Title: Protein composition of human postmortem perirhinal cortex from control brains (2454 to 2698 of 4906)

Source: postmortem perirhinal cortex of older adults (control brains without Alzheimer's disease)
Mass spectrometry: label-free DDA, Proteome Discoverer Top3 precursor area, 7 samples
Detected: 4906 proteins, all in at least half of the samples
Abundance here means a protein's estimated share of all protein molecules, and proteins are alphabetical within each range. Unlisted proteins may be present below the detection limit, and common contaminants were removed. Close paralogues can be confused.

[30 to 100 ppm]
{"gene": "ABCB8", "protein": "Mitochondrial potassium channel ATP-binding subunit"}
{"gene": "ACSL1", "protein": "Long-chain-fatty-acid--CoA ligase 1"}
{"gene": "ACSL4", "protein": "Long-chain-fatty-acid--CoA ligase 4"}
{"gene": "ACSS2", "protein": "Acetyl-coenzyme A synthetase, cytoplasmic"}
{"gene": "AGPAT3", "protein": "1-acyl-sn-glycerol-3-phosphate acyltransferase gamma"}
{"gene": "AIFM3", "protein": "Apoptosis-inducing factor 3"}
{"gene": "AP1S1", "protein": "AP-1 complex subunit sigma-1A"}
{"gene": "APOB", "protein": "Apolipoprotein B-100"}
{"gene": "BBS1", "protein": "BBSome complex member BBS1"}
{"gene": "BMERB1", "protein": "bMERB domain-containing protein 1"}
{"gene": "BPNT1", "protein": "3'(2'),5'-bisphosphate nucleotidase 1"}
{"gene": "BROX", "protein": "BRO1 domain-containing protein BROX"}
{"gene": "BUB3", "protein": "Mitotic checkpoint protein BUB3"}
{"gene": "BZW1", "protein": "eIF5-mimic protein 2"}
{"gene": "CACNA2D3", "protein": "Voltage-dependent calcium channel subunit alpha-2/delta-3"}
{"gene": "CACNB1", "protein": "Voltage-dependent L-type calcium channel subunit beta-1"}
{"gene": "CALCOCO1", "protein": "Calcium-binding and coiled-coil domain-containing protein 1"}
{"gene": "CARMIL1", "protein": "F-actin-uncapping protein LRRC16A"}
{"gene": "CDC42EP1", "protein": "Cdc42 effector protein 1"}
{"gene": "CDK18", "protein": "Cyclin-dependent kinase 18"}
{"gene": "CEP41", "protein": "Centrosomal protein of 41 kDa"}
{"gene": "CHMP7", "protein": "Charged multivesicular body protein 7"}
{"gene": "CHRM1", "protein": "Muscarinic acetylcholine receptor M1"}
{"gene": "CNOT1", "protein": "CCR4-NOT transcription complex subunit 1"}
{"gene": "COPS8", "protein": "COP9 signalosome complex subunit 8"}
{"gene": "DNAJC3", "protein": "DnaJ homolog subfamily C member 3"}
{"gene": "DNM1L", "protein": "Dynamin-1-like protein"}
{"gene": "DPP7", "protein": "Dipeptidyl peptidase 2"}
{"gene": "DPT", "protein": "Dermatopontin"}
{"gene": "EFTUD2", "protein": "116 kDa U5 small nuclear ribonucleoprotein component"}
{"gene": "ELAVL1", "protein": "ELAV-like protein 1"}
{"gene": "ETF1", "protein": "Eukaryotic peptide chain release factor subunit 1"}
{"gene": "F13A1", "protein": "Coagulation factor XIII A chain"}
{"gene": "FUNDC1", "protein": "FUN14 domain-containing protein 1"}
{"gene": "GDPD1", "protein": "Lysophospholipase D GDPD1"}
{"gene": "GHDC", "protein": "GH3 domain-containing protein"}
{"gene": "GMDS", "protein": "GDP-mannose 4,6 dehydratase"}
{"gene": "GPR37", "protein": "Prosaposin receptor GPR37"}
{"gene": "HERC4", "protein": "Probable E3 ubiquitin-protein ligase HERC4"}
{"gene": "HSDL2", "protein": "Hydroxysteroid dehydrogenase-like protein 2"}
{"gene": "ICA1", "protein": "Islet cell autoantigen 1"}
{"gene": "IGHM", "protein": "Immunoglobulin heavy constant mu"}
{"gene": "INPP5A", "protein": "Inositol polyphosphate-5-phosphatase A"}
{"gene": "LIMK1", "protein": "LIM domain kinase 1"}
{"gene": "LSS", "protein": "Lanosterol synthase"}
{"gene": "MAGI1", "protein": "Membrane-associated guanylate kinase, WW and PDZ domain-containing protein 1"}
{"gene": "MAPK9", "protein": "Mitogen-activated protein kinase 9"}
{"gene": "MAPRE3", "protein": "Microtubule-associated protein RP/EB family member 3"}
{"gene": "MARK3", "protein": "MAP/microtubule affinity-regulating kinase 3"}
{"gene": "MLYCD", "protein": "Malonyl-CoA decarboxylase, mitochondrial"}
{"gene": "NAA10", "protein": "N-alpha-acetyltransferase 10"}
{"gene": "NAT8L", "protein": "N-acetylaspartate synthetase"}
{"gene": "NDEL1", "protein": "Nuclear distribution protein nudE-like 1"}
{"gene": "NDRG3", "protein": "Protein NDRG3"}
{"gene": "NRIP2", "protein": "Nuclear receptor-interacting protein 2"}
{"gene": "NRP2", "protein": "Neuropilin-2"}
{"gene": "NUDT4", "protein": "Diphosphoinositol polyphosphate phosphohydrolase 2"}
{"gene": "OCIAD2", "protein": "OCIA domain-containing protein 2"}
{"gene": "PABPC4", "protein": "Polyadenylate-binding protein 4"}
{"gene": "PAM", "protein": "Peptidyl-glycine alpha-amidating monooxygenase"}
{"gene": "PANK2", "protein": "Pantothenate kinase 2, mitochondrial"}
{"gene": "PDP1", "protein": "[Pyruvate dehydrogenase [acetyl-transferring]]-phosphatase 1, mitochondrial"}
{"gene": "PLG", "protein": "Plasminogen"}
{"gene": "PRKAA2", "protein": "5'-AMP-activated protein kinase catalytic subunit alpha-2"}
{"gene": "PRRC2C", "protein": "Protein PRRC2C"}
{"gene": "PRRT1", "protein": "Proline-rich transmembrane protein 1"}
{"gene": "PTPN11", "protein": "Tyrosine-protein phosphatase non-receptor type 11"}
{"gene": "RAD23A", "protein": "UV excision repair protein RAD23 homolog A"}
{"gene": "RANBP9", "protein": "Ran-binding protein 9"}
{"gene": "RCAN1", "protein": "Calcipressin-1"}
{"gene": "RELA", "protein": "Transcription factor p65"}
{"gene": "RNF170", "protein": "E3 ubiquitin-protein ligase RNF170"}
{"gene": "RPA1", "protein": "Replication protein A 70 kDa DNA-binding subunit"}
{"gene": "RPS6KA1", "protein": "Ribosomal protein S6 kinase alpha-1"}
{"gene": "RRBP1", "protein": "Ribosome-binding protein 1"}
{"gene": "SAA1", "protein": "Serum amyloid A-1 protein"}
{"gene": "SAP18", "protein": "Histone deacetylase complex subunit SAP18"}
{"gene": "SCRIB", "protein": "Protein scribble homolog"}
{"gene": "SEC23IP", "protein": "SEC23-interacting protein"}
{"gene": "SERPINE2", "protein": "Glia-derived nexin"}
{"gene": "SHANK1", "protein": "SH3 and multiple ankyrin repeat domains protein 1"}
{"gene": "SMYD5", "protein": "Protein-lysine N-trimethyltransferase SMYD5"}
{"gene": "SNRPD1", "protein": "Small nuclear ribonucleoprotein Sm D1"}
{"gene": "SNRPN", "protein": "Small nuclear ribonucleoprotein-associated protein N"}
{"gene": "SORL1", "protein": "Sortilin-related receptor"}
{"gene": "SPARC", "protein": "SPARC"}
{"gene": "SPATA20", "protein": "Spermatogenesis-associated protein 20"}
{"gene": "SPIRE1", "protein": "Protein spire homolog 1"}
{"gene": "SSR2", "protein": "Translocon-associated protein subunit beta"}
{"gene": "SSR3", "protein": "Translocon-associated protein subunit gamma"}
{"gene": "STRN4", "protein": "Striatin-4"}
{"gene": "SUN2", "protein": "SUN domain-containing protein 2"}
{"gene": "TBC1D13", "protein": "TBC1 domain family member 13"}
{"gene": "TBCK", "protein": "TBC domain-containing protein kinase-like protein"}
{"gene": "TIAM2", "protein": "Rho guanine nucleotide exchange factor TIAM2"}
{"gene": "TIGAR", "protein": "Fructose-2,6-bisphosphatase TIGAR"}
{"gene": "TIMM8A", "protein": "Mitochondrial import inner membrane translocase subunit Tim8 A"}
{"gene": "TOMM22", "protein": "Mitochondrial import receptor subunit TOM22 homolog"}
{"gene": "TRIM47", "protein": "E3 ubiquitin-protein ligase TRIM47"}
{"gene": "TSC22D4", "protein": "TSC22 domain family protein 4"}
{"gene": "UBA6", "protein": "Ubiquitin-like modifier-activating enzyme 6"}
{"gene": "VPS16", "protein": "Vacuolar protein sorting-associated protein 16 homolog"}
{"gene": "VWF", "protein": "von Willebrand factor"}
{"gene": "WDFY1", "protein": "WD repeat and FYVE domain-containing protein 1"}
{"gene": "ZFYVE21", "protein": "Zinc finger FYVE domain-containing protein 21"}
{"gene": "ZRANB2", "protein": "Zinc finger Ran-binding domain-containing protein 2"}

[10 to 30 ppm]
{"gene": "A1BG", "name": "Alpha-1B-glycoprotein"}
{"gene": "ABHD11", "name": "sn-1-specific diacylglycerol lipase ABHD11"}
{"gene": "ACOT8", "name": "Acyl-coenzyme A thioesterase 8"}
{"gene": "ACOX1", "name": "Peroxisomal acyl-coenzyme A oxidase 1"}
{"gene": "ACSS3", "name": "Acyl-CoA synthetase short-chain family member 3, mitochondrial"}
{"gene": "ADGRB3", "name": "Adhesion G protein-coupled receptor B3"}
{"gene": "ADSL", "name": "Adenylosuccinate lyase"}
{"gene": "AGPAT4", "name": "1-acyl-sn-glycerol-3-phosphate acyltransferase delta"}
{"gene": "AIMP1", "name": "Aminoacyl tRNA synthase complex-interacting multifunctional protein 1"}
{"gene": "AKT3", "name": "RAC-gamma serine/threonine-protein kinase"}
{"gene": "ANK3", "name": "Ankyrin-3"}
{"gene": "ANKRD13D", "name": "Ankyrin repeat domain-containing protein 13D"}
{"gene": "ANO6", "name": "Anoctamin-6"}
{"gene": "ARHGAP32", "name": "Rho GTPase-activating protein 32"}
{"gene": "ASL", "name": "Argininosuccinate lyase"}
{"gene": "ATG2B", "name": "Autophagy-related protein 2 homolog B"}
{"gene": "ATP2C1", "name": "Calcium-transporting ATPase type 2C member 1"}
{"gene": "ATP5PF", "name": "ATP synthase peripheral stalk subunit F6, mitochondrial"}
{"gene": "B3GAT3", "name": "Galactosylgalactosylxylosylprotein 3-beta-glucuronosyltransferase 3"}
{"gene": "BCAT1", "name": "Branched-chain-amino-acid aminotransferase, cytosolic"}
{"gene": "BLMH", "name": "Bleomycin hydrolase"}
{"gene": "BOLA2", "name": "BolA-like protein 2"}
{"gene": "CACNB3", "name": "Voltage-dependent L-type calcium channel subunit beta-3"}
{"gene": "CAPRIN1", "name": "Caprin-1"}
{"gene": "CARM1", "name": "Histone-arginine methyltransferase CARM1"}
{"gene": "CARS2", "name": "Probable cysteine--tRNA ligase, mitochondrial"}
{"gene": "CD99L2", "name": "CD99 antigen-like protein 2"}
{"gene": "CDC5L", "name": "Cell division cycle 5-like protein"}
{"gene": "CDV3", "name": "Protein CDV3 homolog"}
{"gene": "CIT", "name": "Citron Rho-interacting kinase"}
{"gene": "COQ10B", "name": "Coenzyme Q-binding protein COQ10 homolog B, mitochondrial"}
{"gene": "DCTN5", "name": "Dynactin subunit 5"}
{"gene": "DDX42", "name": "ATP-dependent RNA helicase DDX42"}
{"gene": "DNAJA4", "name": "DnaJ homolog subfamily A member 4"}
{"gene": "EGFR", "name": "Epidermal growth factor receptor"}
{"gene": "EIF2B1", "name": "Translation initiation factor eIF2B subunit alpha"}
{"gene": "EIF4E", "name": "Eukaryotic translation initiation factor 4E"}
{"gene": "EIF4EBP2", "name": "Eukaryotic translation initiation factor 4E-binding protein 2"}
{"gene": "ELAVL2", "name": "ELAV-like protein 2"}
{"gene": "ENTPD2", "name": "Ectonucleoside triphosphate diphosphohydrolase 2"}
{"gene": "ETHE1", "name": "Persulfide dioxygenase ETHE1, mitochondrial"}
{"gene": "F8A1", "name": "40-kDa huntingtin-associated protein"}
{"gene": "FABP3", "name": "Fatty acid-binding protein, heart"}
{"gene": "FKBP15", "name": "FK506-binding protein 15"}
{"gene": "GAB1", "name": "GRB2-associated-binding protein 1"}
{"gene": "GABARAP", "name": "Gamma-aminobutyric acid receptor-associated protein"}
{"gene": "GANAB", "name": "Neutral alpha-glucosidase AB"}
{"gene": "GBA2", "name": "Non-lysosomal glucosylceramidase"}
{"gene": "GSTK1", "name": "Glutathione S-transferase kappa 1"}
{"gene": "GTPBP1", "name": "GTP-binding protein 1"}
{"gene": "HCLS1", "name": "Hematopoietic lineage cell-specific protein"}
{"gene": "HDDC2", "name": "5'-deoxynucleotidase HDDC2"}
{"gene": "HPCA", "name": "Neuron-specific calcium-binding protein hippocalcin"}
{"gene": "HVCN1", "name": "Voltage-gated hydrogen channel 1"}
{"gene": "IGFBP5", "name": "Insulin-like growth factor-binding protein 5"}
{"gene": "IGKV3-20", "name": "Immunoglobulin kappa variable 3-20"}
{"gene": "LIN7B", "name": "Protein lin-7 homolog B"}
{"gene": "LPCAT4", "name": "Lysophospholipid acyltransferase LPCAT4"}
{"gene": "LPGAT1", "name": "Acyl-CoA:lysophosphatidylglycerol acyltransferase 1"}
{"gene": "LRP1B", "name": "Low-density lipoprotein receptor-related protein 1B"}
{"gene": "LZTFL1", "name": "Leucine zipper transcription factor-like protein 1"}
{"gene": "MAP4K4", "name": "Mitogen-activated protein kinase kinase kinase kinase 4"}
{"gene": "MARK4", "name": "MAP/microtubule affinity-regulating kinase 4"}
{"gene": "MBNL2", "name": "Muscleblind-like protein 2"}
{"gene": "MICU1", "name": "Calcium uptake protein 1, mitochondrial"}
{"gene": "MLEC", "name": "Malectin"}
{"gene": "MRI1", "name": "Methylthioribose-1-phosphate isomerase"}
{"gene": "NEMF", "name": "Ribosome quality control complex subunit NEMF"}
{"gene": "NMT1", "name": "Glycylpeptide N-tetradecanoyltransferase 1"}
{"gene": "NTPCR", "name": "Cancer-related nucleoside-triphosphatase"}
{"gene": "OSBPL2", "name": "Oxysterol-binding protein-related protein 2"}
{"gene": "OSTF1", "name": "Osteoclast-stimulating factor 1"}
{"gene": "P2RX7", "name": "P2X purinoceptor 7"}
{"gene": "PDF", "name": "Peptide deformylase, mitochondrial"}
{"gene": "PI4K2A", "name": "Phosphatidylinositol 4-kinase type 2-alpha"}
{"gene": "PLA2G6", "name": "85/88 kDa calcium-independent phospholipase A2"}
{"gene": "PPP2R5B", "name": "Serine/threonine-protein phosphatase 2A 56 kDa regulatory subunit beta isoform"}
{"gene": "PRDX4", "name": "Peroxiredoxin-4"}
{"gene": "PREB", "name": "Guanine nucleotide-exchange factor SEC12"}
{"gene": "PTPN5", "name": "Tyrosine-protein phosphatase non-receptor type 5"}
{"gene": "RAB15", "name": "Ras-related protein Rab-15"}
{"gene": "RAB27B", "name": "Ras-related protein Rab-27B"}
{"gene": "RAB33A", "name": "Ras-related protein Rab-33A"}
{"gene": "RASA1", "name": "Ras GTPase-activating protein 1"}
{"gene": "RBM4", "name": "RNA-binding protein 4"}
{"gene": "REPS1", "name": "RalBP1-associated Eps domain-containing protein 1"}
{"gene": "RETREG2", "name": "Reticulophagy regulator 2"}
{"gene": "RFTN2", "name": "Raftlin-2"}
{"gene": "RIMBP3C", "name": "RIMS-binding protein 3C"}
{"gene": "RIN1", "name": "Ras and Rab interactor 1"}
{"gene": "RLBP1", "name": "Retinaldehyde-binding protein 1"}
{"gene": "RPL30", "name": "Large ribosomal subunit protein eL30"}
{"gene": "RSU1", "name": "Ras suppressor protein 1"}
{"gene": "SARNP", "name": "SAP domain-containing ribonucleoprotein"}
{"gene": "SERPINB1", "name": "Leukocyte elastase inhibitor"}
{"gene": "SERPING1", "name": "Plasma protease C1 inhibitor"}
{"gene": "SEZ6L", "name": "Seizure 6-like protein"}
{"gene": "SIAE", "name": "Sialate O-acetylesterase"}
{"gene": "SLC22A17", "name": "Solute carrier family 22 member 17"}
{"gene": "SLC22A23", "name": "Solute carrier family 22 member 23"}
{"gene": "SLC25A10", "name": "Mitochondrial dicarboxylate carrier"}
{"gene": "SLC25A13", "name": "Electrogenic aspartate/glutamate antiporter SLC25A13, mitochondrial"}
{"gene": "SLMAP", "name": "Sarcolemmal membrane-associated protein"}
{"gene": "SNU13", "name": "NHP2-like protein 1"}
{"gene": "SPECC1", "name": "Cytospin-B"}
{"gene": "SPRED1", "name": "Sprouty-related, EVH1 domain-containing protein 1"}
{"gene": "STK24", "name": "Serine/threonine-protein kinase 24"}
{"gene": "STK38L", "name": "Serine/threonine-protein kinase 38-like"}
{"gene": "STMN2", "name": "Stathmin-2"}
{"gene": "SYNPO2", "name": "Synaptopodin-2"}
{"gene": "SYT3", "name": "Synaptotagmin-3"}
{"gene": "SYVN1", "name": "E3 ubiquitin-protein ligase synoviolin"}
{"gene": "TBK1", "name": "Serine/threonine-protein kinase TBK1"}
{"gene": "TCEAL3", "name": "Transcription elongation factor A protein-like 3"}
{"gene": "TCF25", "name": "Ribosome quality control complex subunit TCF25"}
{"gene": "TENM3", "name": "Teneurin-3"}
{"gene": "TERF2IP", "name": "Telomeric repeat-binding factor 2-interacting protein 1"}
{"gene": "THRAP3", "name": "Thyroid hormone receptor-associated protein 3"}
{"gene": "TJP2", "name": "Tight junction protein 2"}
{"gene": "TM9SF3", "name": "Transmembrane 9 superfamily member 3"}
{"gene": "TOR1AIP1", "name": "Torsin-1A-interacting protein 1"}
{"gene": "TRAPPC14", "name": "Trafficking protein particle complex subunit 14"}
{"gene": "TRIM32", "name": "E3 ubiquitin-protein ligase TRIM32"}
{"gene": "TRIM46", "name": "Tripartite motif-containing protein 46"}
{"gene": "TRNT1", "name": "CCA tRNA nucleotidyltransferase 1, mitochondrial"}
{"gene": "TRPV2", "name": "Transient receptor potential cation channel subfamily V member 2"}
{"gene": "TTLL12", "name": "Tubulin--tyrosine ligase-like protein 12"}
{"gene": "U2AF1", "name": "Splicing factor U2AF 35 kDa subunit"}
{"gene": "UBA5", "name": "Ubiquitin-like modifier-activating enzyme 5"}
{"gene": "UBE3A", "name": "Ubiquitin-protein ligase E3A"}
{"gene": "UBQLN2", "name": "Ubiquilin-2"}
{"gene": "USP46", "name": "Ubiquitin carboxyl-terminal hydrolase 46"}
{"gene": "VAMP7", "name": "Vesicle-associated membrane protein 7"}
{"gene": "VASN", "name": "Vasorin"}
{"gene": "VWA8", "name": "von Willebrand factor A domain-containing protein 8"}
{"gene": "WASHC2A", "name": "WASH complex subunit 2A"}
{"gene": "WDR82", "name": "WD repeat-containing protein 82"}
{"gene": "ZFPL1", "name": "Zinc finger protein-like 1"}
{"gene": "ZFR", "name": "Zinc finger RNA-binding protein"}